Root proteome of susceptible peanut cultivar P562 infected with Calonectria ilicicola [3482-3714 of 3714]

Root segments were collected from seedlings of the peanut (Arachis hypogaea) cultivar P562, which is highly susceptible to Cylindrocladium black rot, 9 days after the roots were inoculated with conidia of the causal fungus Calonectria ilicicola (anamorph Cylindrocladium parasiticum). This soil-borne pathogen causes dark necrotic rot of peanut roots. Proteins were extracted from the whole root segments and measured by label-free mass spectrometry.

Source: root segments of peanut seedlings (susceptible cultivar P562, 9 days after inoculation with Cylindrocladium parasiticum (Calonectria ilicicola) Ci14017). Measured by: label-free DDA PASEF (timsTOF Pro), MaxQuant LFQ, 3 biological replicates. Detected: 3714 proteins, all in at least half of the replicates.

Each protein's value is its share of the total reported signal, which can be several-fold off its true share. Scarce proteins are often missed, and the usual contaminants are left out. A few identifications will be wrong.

id	protein	share (ppm)	detected in
RYR50770.1	diphthamide biosynthesis protein 2 isoform X1	6.5	2/3
RYR30069.1	serine/threonine-protein kinase HT1-like	6.4	3/3
RYQ82959.1	mitochondrial import receptor subunit TOM20-like	6.4	2/3
RYR03112.1	CLIP-associated protein isoform X2	6.4	2/3
RYR14872.1	protein RETICULATA-RELATED 3, chloroplastic-like	6.3	2/3
RYR47616.1	2,3-bisphosphoglycerate-dependent phosphoglycerate mutase	6.3	2/3
RYR08749.1	nudix hydrolase 1	6.3	2/3
RYR79887.1	65-kDa microtubule-associated protein 1-like	6.3	3/3
RYR69952.1	anamorsin homolog	6.3	2/3
RYR01216.1	probable indole-3-acetic acid-amido synthetase GH3.6	6.2	3/3
RYR23759.1	protein QUIRKY	6.2	3/3
RYR61267.1	COP9 signalosome complex subunit 1-like isoform X1	6.2	3/3
RYR63755.1	phytoene dehydrogenase, chloroplastic/chromoplastic	6.2	2/3
RYR67446.1	cinnamoyl-CoA reductase 1-like	6.2	2/3
RYR57955.1	miraculin-like	6.2	2/3
RYR54494.1	protoporphyrinogen oxidase, chloroplastic/mitochondrial isoform X1	6.1	3/3
RYQ79958.1	cytochrome P450 84A1-like	6.1	2/3
RYR58680.1	chaperone protein dnaJ 13 isoform X1	6.1	2/3
RYR25778.1	serine/threonine-protein phosphatase 5 isoform X1	6.1	3/3
RYR11596.1	probable acyl-activating enzyme 16, chloroplastic isoform X1	6.1	2/3
RYR32475.1	probable choline kinase 2	6.1	3/3
RYR02288.1	glutathione synthetase, chloroplastic	6.1	3/3
RYR57728.1	serine/threonine-protein kinase BLUS1	6.1	3/3
RYR21765.1	ribosome-recycling factor isoform X2	6.1	3/3
RYR51889.1	50S ribosomal protein L11	6.1	2/3
RYR36271.1	MACPF domain-containing protein CAD1-like	6.1	2/3
RYR18109.1	spermidine synthase 2	6.1	2/3
RYR05061.1	cystinosin homolog	6	3/3
RYR08444.1	UDP-glycosyltransferase 74B1-like	6	3/3
RYQ91347.1	protein PELOTA 1-like	6	3/3
RYQ92190.1	pre-mRNA-processing factor 17	6	2/3
RYR63859.1	serine carboxypeptidase-like 18 isoform X3	6	2/3
RYR40024.1	GPI transamidase component PIG-T isoform X1	6	3/3
RYQ96523.1	alpha-1,3/1,6-mannosyltransferase ALG2-like	6	3/3
RYR69258.1	apoptosis-inducing factor homolog A-like	6	3/3
RYQ88054.1	2-alkenal reductase (NADP(+)-dependent)-like	5.9	2/3
RYR01896.1	short-chain dehydrogenase reductase 3b-like	5.9	3/3
RYR77333.1	pectinesterase/pectinesterase inhibitor PPE8B-like	5.9	3/3
RYQ97304.1	protein LIGHT-DEPENDENT SHORT HYPOCOTYLS 10	5.9	2/3
RYR55798.1	putative methylesterase 12, chloroplastic isoform X1	5.9	2/3
RYR65791.1	sugar carrier protein C-like	5.9	2/3
RYR51350.1	flowering locus K homology domain-like	5.9	3/3
RYR65224.1	kinesin-like protein KCA2	5.9	3/3
RYR21499.1	phosphomannomutase	5.9	3/3
RYR15882.1	acetyl-coenzyme A carboxylase carboxyl transferase subunit alpha, chloroplastic	5.8	2/3
RYR62450.1	pathogenesis-related protein 5-like	5.8	2/3
RYR55494.1	glycine dehydrogenase (decarboxylating), mitochondrial	5.8	2/3
RYR48512.1	COMPASS-like H3K4 histone methylase component WDR5A	5.8	3/3
RYR01048.1	phospholipase A1-Igamma2, chloroplastic-like isoform X1	5.8	2/3
RYQ79971.1	D-2-hydroxyglutarate dehydrogenase, mitochondrial	5.8	2/3
RYR00998.1	AP-4 complex subunit mu-like	5.8	3/3
RYR31776.1	PLASMODESMATA CALLOSE-BINDING PROTEIN 3-like	5.8	2/3
RYR04532.1	short-chain type dehydrogenase/reductase-like	5.7	2/3
RYR00931.1	vacuolar protein sorting-associated protein 35B-like	5.7	2/3
RYR41061.1	peroxisome biogenesis protein 19-2-like	5.7	2/3
RYR13853.1	pumilio homolog 6, chloroplastic-like	5.7	2/3
RYR61145.1	acyl-CoA thioesterase 2-like isoform X1	5.6	3/3
RYR45187.1	nuclear pore complex protein NUP96	5.6	3/3
RYR34605.1	protein DMR6-LIKE OXYGENASE 2-like	5.5	2/3
RYR41043.1	(+)-neomenthol dehydrogenase-like	5.5	2/3
RYR31734.1	ABC transporter B family member 25 isoform X1	5.5	3/3
RYR21042.1	probable disease resistance protein At4g27220 isoform X2	5.5	3/3
RYR79772.1	uncharacterized PE-PGRS family protein PE_PGRS54	5.5	3/3
RYR64876.1	protein HGH1 homolog	5.4	2/3
RYQ89191.1	protein TRIGALACTOSYLDIACYLGLYCEROL 4, chloroplastic	5.4	3/3
RYR48739.1	glyceraldehyde-3-phosphate dehydrogenase B, chloroplastic	5.3	2/3
RYR65459.1	LOW QUALITY PROTEIN: ARF guanine-nucleotide exchange factor GNOM-like	5.3	2/3
RYQ78826.1	protein bem46 isoform X1	5.3	2/3
RYQ81307.1	conserved oligomeric Golgi complex subunit 6	5.3	2/3
RYR63798.1	nucleotide exchange factor SIL1	5.3	2/3
RYR23011.1	UDP-glycosyltransferase 89A2-like	5.3	3/3
RYR37217.1	sulfhydryl oxidase 2 isoform X2	5.3	3/3
RYQ81455.1	protein AE7	5.3	3/3
RYR30735.1	galactokinase	5.3	2/3
RYR77637.1	60S ribosomal protein L27a-3	5.2	2/3
RYR52656.1	inositol phosphorylceramide glucuronosyltransferase 1	5.2	2/3
RYR01983.1	mannan endo-1,4-beta-mannosidase 4-like	5.2	2/3
RYR74607.1	splicing factor 3B subunit 4-like	5.2	2/3
RYR45287.1	red chlorophyll catabolite reductase, chloroplastic	5.2	3/3
RYR42695.1	pumilio homolog 2	5.2	2/3
RYR35141.1	ABC transporter D family member 1-like	5.2	2/3
RYR18285.1	protein RMD5 homolog A-like	5.1	3/3
RYR57602.1	profilin-4	5.1	2/3
RYQ90080.1	syntaxin-41-like	5.1	2/3
RYR55060.1	plasma membrane ATPase 4-like	5.1	3/3
RYR72903.1	serine carboxypeptidase-like 11 isoform X1	5.1	2/3
RYR67111.1	DExH-box ATP-dependent RNA helicase DExH10	5.1	3/3
RYR26016.1	UDP-N-acetylglucosamine--dolichyl-phosphate N-acetylglucosaminephosphotransferase-like	5	2/3
RYR41907.1	beta-1,3-galactosyltransferase 7 isoform X2	5	2/3
RYQ92412.1	40S ribosomal protein S4-2-like	5	2/3
RYR69190.1	outer envelope protein 61	5	2/3
RYQ86791.1	plectin isoform X3	5	2/3
RYR01406.1	thioredoxin reductase NTRC	5	2/3
RYR03886.1	glucosamine 6-phosphate N-acetyltransferase	5	2/3
RYR56553.1	tetraketide alpha-pyrone reductase 2	5	3/3
RYR00763.1	heat shock protein 90-6, mitochondrial isoform X1	4.9	3/3
RYR75704.1	uridine-cytidine kinase C-like isoform X1	4.9	3/3
RYR44154.1	probable peroxygenase 5	4.9	2/3
RYQ83763.1	N-(5-phosphoribosyl)anthranilate isomerase 1, chloroplastic-like	4.9	3/3
RYQ97632.1	LOW QUALITY PROTEIN: cysteine-rich repeat secretory protein 38-like	4.9	2/3
RYR15484.1	transcription initiation factor TFIID subunit 3-like	4.8	3/3
RYR57921.1	ferredoxin-thioredoxin reductase, variable chain	4.8	2/3
RYR77491.1	GDSL esterase/lipase At5g62930	4.8	2/3
RYR77630.1	DEAD-box ATP-dependent RNA helicase 20-like	4.8	3/3
RYR01460.1	2-oxoglutarate-dependent dioxygenase AOP3-like	4.8	3/3
RYR49131.1	SH3 domain-containing protein 2-like	4.7	2/3
RYQ84648.1	aminoacyl tRNA synthase complex-interacting multifunctional protein 1	4.7	2/3
RYR23339.1	serine carboxypeptidase-like	4.7	3/3
RYR48643.1	tubulin beta chain	4.7	2/3
RYR56833.1	peptidyl-prolyl cis-trans isomerase CYP38, chloroplastic	4.7	2/3
RYR51951.1	ferredoxin-dependent glutamate synthase, chloroplastic	4.6	2/3
RYR48708.1	plastocyanin-like	4.6	2/3
RYR80098.1	la-related protein 1-like	4.6	2/3
RYQ89868.1	probable Xaa-Pro aminopeptidase 3 isoform X2	4.6	2/3
RYR35058.1	trafficking protein particle complex subunit 12	4.6	2/3
RYR76790.1	ATPase 8, plasma membrane-type isoform X1	4.5	2/3
RYR72926.1	pre-mRNA-processing protein 40A	4.5	2/3
RYR53811.1	AP-1 complex subunit sigma-1	4.5	2/3
RYR16653.1	zinc finger CCCH domain-containing protein ZFN-like	4.5	2/3
RYR37135.1	chaperone protein dnaJ 15	4.5	3/3
RYR52838.1	U-box domain-containing protein 43-like	4.5	3/3
RYR09028.1	transcriptional elongation regulator MINIYO	4.5	3/3
RYR36579.1	calcium-dependent protein kinase 11	4.5	3/3
RYR08183.1	eukaryotic peptide chain release factor subunit 1-3-like isoform X1	4.5	3/3
RYR58994.1	ADP-ribosylation factor-like isoform X1	4.4	2/3
RYR00997.1	beta-galactosidase 5-like	4.4	2/3
RYR60202.1	ADP-ribosylation factor GTPase-activating protein AGD3	4.4	3/3
RYR45008.1	anthranilate phosphoribosyltransferase, chloroplastic	4.4	2/3
RYR05922.1	U4/U6.U5 tri-snRNP-associated protein 2-like	4.4	2/3
RYQ86290.1	vacuolar fusion protein CCZ1 homolog isoform X2	4.4	2/3
RYR44912.1	coiled-coil domain-containing protein SCD2-like isoform X1	4.4	2/3
RYR45615.1	uncharacterized WD repeat-containing protein C343.04c	4.3	3/3
RYR65472.1	histone acetyltransferase type B catalytic subunit	4.3	3/3
RYR00811.1	nudix hydrolase 2-like isoform X3	4.3	2/3
RYR28180.1	cell differentiation protein RCD1 homolog	4.3	2/3
RYR46244.1	coronatine-insensitive protein 1-like	4.3	2/3
RYR75916.1	signal recognition particle 19 kDa protein-like	4.3	2/3
RYR23455.1	callose synthase 10	4.3	2/3
RYQ81849.1	la-related protein 6A-like	4.3	2/3
RYR45855.1	putative phosphatidylglycerol/phosphatidylinositol transfer protein DDB_G0278295	4.2	2/3
RYQ81148.1	peroxidase 64-like	4.2	2/3
RYR70488.1	vacuolar protein sorting-associated protein 41 homolog isoform X1	4.2	2/3
RYQ87150.1	ACT domain-containing protein ACR11-like	4.2	2/3
RYR47584.1	multifunctional methyltransferase subunit TRM112-like protein At1g22270	4.2	3/3
RYR71789.1	eukaryotic translation initiation factor 3 subunit G-like	4.1	2/3
RYR17176.1	protein SRG1-like	4.1	3/3
RYR55768.1	vacuolar protein sorting-associated protein 36	4.1	2/3
RYR01628.1	spermatogenesis-associated protein 20	4	2/3
RYR64232.1	peptide methionine sulfoxide reductase A5	4	2/3
RYR66100.1	ribonucleoside-diphosphate reductase large subunit	4	3/3
RYR53207.1	iron-sulfur assembly protein IscA-like 2, mitochondrial isoform X1	3.9	2/3
RYQ99525.1	butyrate--CoA ligase AAE11, peroxisomal-like	3.9	2/3
RYR46248.1	laccase-4-like	3.9	2/3
RYR54326.1	mediator-associated protein 1-like isoform X2	3.9	2/3
RYR08050.1	GPN-loop GTPase 3	3.9	2/3
RYR44738.1	MACPF domain-containing protein At4g24290-like	3.8	3/3
RYR48240.1	putative dihydroflavonol-4-reductase isoform X2	3.8	2/3
RYR45103.1	cell division cycle protein 48 homolog	3.8	2/3
RYR31119.1	adenosine deaminase-like protein isoform X1	3.8	2/3
RYR72552.1	54S ribosomal protein L24, mitochondrial-like	3.8	3/3
RYR29271.1	1-aminocyclopropane-1-carboxylate oxidase-like isoform X1	3.8	2/3
RYR65164.1	pentatricopeptide repeat-containing protein At1g60770	3.8	2/3
RYR31728.1	pentatricopeptide repeat-containing protein PNM1, mitochondrial	3.7	2/3
RYR07017.1	LOW QUALITY PROTEIN: TMV resistance protein N-like, partial	3.7	2/3
RYR67598.1	rhodanese-like domain-containing protein 11, chloroplastic	3.6	2/3
RYQ93246.1	transketolase, chloroplastic	3.6	2/3
RYR64882.1	cullin-3A-like	3.6	3/3
RYR45905.1	zinc finger CCCH domain-containing protein 3	3.6	2/3
RYR10887.1	protein AE7-like 1	3.5	2/3
RYR38628.1	notchless protein homolog	3.5	3/3
RYR20090.1	exosome complex exonuclease RRP46 homolog	3.5	2/3
RYR22330.1	serine/threonine-protein phosphatase 4 regulatory subunit 2	3.5	2/3
RYR75670.1	isoaspartyl peptidase/L-asparaginase-like	3.4	2/3
RYR44064.1	N-alpha-acetyltransferase daf-31-like	3.4	2/3
RYR73277.1	cytochrome P450 72A15-like	3.4	2/3
RYQ89755.1	probable L-cysteine desulfhydrase, chloroplastic	3.4	2/3
RYQ99118.1	proline--tRNA ligase, chloroplastic/mitochondrial	3.3	2/3
RYR77471.1	peroxisomal membrane protein PEX14-like isoform X3	3.3	3/3
RYR41312.1	enoyl-CoA hydratase 2, peroxisomal	3.3	2/3
RYR60505.1	chaperone protein ClpB3, chloroplastic-like	3.2	2/3
RYR36449.1	vacuolar protein-sorting-associated protein 33 homolog	3.2	2/3
RYR23384.1	histone deacetylase HDT1	3.2	2/3
RYR06469.1	ankyrin repeat-containing protein P16F5.05c	3.1	2/3
RYR18242.1	UDP-glycosyltransferase 91A1-like	3.1	3/3
RYR71244.1	serine/threonine protein phosphatase 2A 57 kDa regulatory subunit B beta isoform	3.1	2/3
RYR60136.1	probable sulfate transporter 4.2	3.1	2/3
RYR33717.1	probable CCR4-associated factor 1 homolog 7	3	2/3
RYR35725.1	5-oxoprolinase-like	3	2/3
RYQ94138.1	protein DEK-like	3	2/3
RYQ98230.1	protein farnesyltransferase/geranylgeranyltransferase type-1 subunit alpha isoform X2	3	2/3
RYR48859.1	AT-hook motif nuclear-localized protein 10	2.9	2/3
RYR52481.1	sucrose nonfermenting 4-like protein	2.9	2/3
RYR12736.1	nudix hydrolase 25-like isoform X2	2.9	2/3
RYR19209.1	coiled-coil domain-containing protein SCD2	2.9	2/3
RYR50739.1	MAR-binding filament-like protein 1-1	2.9	2/3
RYR01488.1	protein XAP5 CIRCADIAN TIMEKEEPER isoform X1	2.9	2/3
RYR02341.1	protein HASTY 1	2.9	2/3
RYR75611.1	SNAP25 homologous protein SNAP33	2.8	2/3
RYR52610.1	peptide-N(4)-(N-acetyl-beta-glucosaminyl)asparagine amidase	2.7	2/3
RYR00723.1	uridine kinase-like protein 3	2.7	2/3
RYR19739.1	kinesin light chain	2.6	2/3
RYR70478.1	pheophorbide a oxygenase, chloroplastic	2.6	2/3
RYR22202.1	ubiquitin-like modifier-activating enzyme atg7 isoform X2	2.6	2/3
RYR33815.1	caffeic acid 3-O-methyltransferase-like	2.6	2/3
RYR18587.1	linoleate 13S-lipoxygenase 3-1, chloroplastic-like	2.6	2/3
RYR57668.1	thioredoxin-like 2, chloroplastic	2.5	2/3
RYR61216.1	bifunctional protein FolD 4, chloroplastic-like	2.5	2/3
RYR63877.1	syntaxin-22-like	2.5	2/3
RYQ82863.1	WD repeat-containing protein 55 isoform X1	2.5	2/3
RYR03035.1	mRNA-decapping enzyme-like protein	2.5	2/3
RYR36547.1	mitochondrial substrate carrier family protein C	2.4	2/3
RYR33270.1	DExH-box ATP-dependent RNA helicase DExH14	2.4	2/3
RYR40668.1	ABC transporter G family member 36-like	2.3	2/3
RYR76810.1	tRNA pseudouridine synthase A, mitochondrial isoform X1	2.3	2/3
RYQ91566.1	peroxidase 47-like	2.2	2/3
RYR73687.1	THO complex subunit 7A-like	2.2	2/3
RYR22252.1	luc7-like protein 3	2.2	2/3
RYR68762.1	RNA polymerase II subunit 5-mediating protein homolog	2.2	2/3
RYR72791.1	probable glutathione S-transferase	2.2	2/3
RYR71447.1	DExH-box ATP-dependent RNA helicase DExH1 isoform X1	2.1	2/3
RYQ80754.1	isoflavone 2-hydroxylase-like	2.1	2/3
RYR13161.1	ABC transporter C family member 14-like	2.1	2/3
RYR65450.1	AT-hook motif nuclear-localized protein 15-like	2	2/3
RYQ91369.1	exosome complex component CSL4	2	2/3
RYR61010.1	C-terminal binding protein AN	1.9	3/3
RYR67926.1	chloroplast processing peptidase-like	1.9	2/3
RYR76144.1	EH domain-containing protein 1-like	1.7	3/3
RYQ83277.1	chaperone protein DnaJ-like, partial	1.7	2/3
RYR34752.1	putative ABC1 protein At2g40090	1.7	2/3
RYR54663.1	eukaryotic translation initiation factor 4G-like isoform X1	1.7	2/3
RYR48551.1	cysteine proteinase 15A-like	1.7	2/3
RYR80005.1	elongation factor Tu GTP-binding domain-containing protein 1	1.6	2/3
RYR67489.1	FKBP12-interacting protein of 37 kDa-like	1.5	2/3